== Ile-Pro-Ile ==

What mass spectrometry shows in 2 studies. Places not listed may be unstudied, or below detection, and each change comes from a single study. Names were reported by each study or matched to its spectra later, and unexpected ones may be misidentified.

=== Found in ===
jejunum lumen (Homo sapiens)  1 study
cecal contents (Mus musculus)  1 study
cecal contents (Mus musculus with Eggerthella lenta)  1 study
large intestine contents (Mus musculus)  1 study
large intestine contents (Mus musculus with Eggerthella lenta)  1 study
small intestine contents (Mus musculus)  1 study
small intestine contents (Mus musculus with Eggerthella lenta)  1 study